Title: Plasmodium falciparum PF3D7_0307900 (Uncharacterized protein) [O77320]

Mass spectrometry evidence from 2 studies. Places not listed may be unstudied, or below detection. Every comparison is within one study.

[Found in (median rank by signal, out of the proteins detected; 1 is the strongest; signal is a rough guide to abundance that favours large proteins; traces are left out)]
- cultured cells  #2000 of 4200 (1 study)
- asexual blood stage (Plasmodium falciparum with Homo sapiens)  #3800 of 5900 (1 study)

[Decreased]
- GID2 knockout vs wild type [Plasmodium falciparum parasites in cultured human red blood cells, whole cell lysate]: 3.1x (n=5)
- GD1 knockout vs wild type, day 5 [Plasmodium falciparum gametocytes in cultured human red blood cells]: 2.1x (n=5)
- DPL deletion vs wild type, day 6 [Plasmodium falciparum IGP2 gametocytes in cultured human red blood cells]: 5x (n=4)
- DPL deletion vs wild type, day 9 [Plasmodium falciparum IGP2 gametocytes in cultured human red blood cells]: 8.4x (n=4)
- DPL deletion vs wild type, day 12 [Plasmodium falciparum IGP2 gametocytes in cultured human red blood cells]: 9.6x (n=4)